DIS3L – DIS3 like exosome 3-5 exoribonuclease, Gallus gallus

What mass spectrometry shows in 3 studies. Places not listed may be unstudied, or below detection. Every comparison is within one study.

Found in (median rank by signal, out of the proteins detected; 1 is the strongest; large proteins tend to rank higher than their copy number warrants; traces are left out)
- chondrogenic micromass culture: #3100 of 5900 (1 study)
- bursa of Fabricius (Gallus gallus with Reticuloendotheliosis virus): #3200 of 5600 (1 study)
- DT40 cells: #3400 of 6100 (1 study)